Title: Rmet_1600 (NAD(P)/FAD-dependent oxidoreductase) in Cupriavidus metallidurans

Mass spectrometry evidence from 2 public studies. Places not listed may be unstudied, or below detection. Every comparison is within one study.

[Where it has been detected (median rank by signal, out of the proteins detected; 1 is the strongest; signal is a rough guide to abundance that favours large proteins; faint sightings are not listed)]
* cultured cells; rank 740 of 1900 (2 studies, 420 to 1100)

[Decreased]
* copper (5 days) vs untreated [Cupriavidus metallidurans CH34 cells in mineral water]: 2.1-fold (n=3)
* copper ions (2 days) vs untreated [Cupriavidus metallidurans CH34 cells in mineral water]: 2.1-fold (n=3)
* copper ions (3 days) vs untreated [Cupriavidus metallidurans CH34 cells in mineral water]: 2.5-fold (n=3)
* copper ions (4 days) vs untreated [Cupriavidus metallidurans CH34 cells in mineral water]: 2.8-fold (n=3)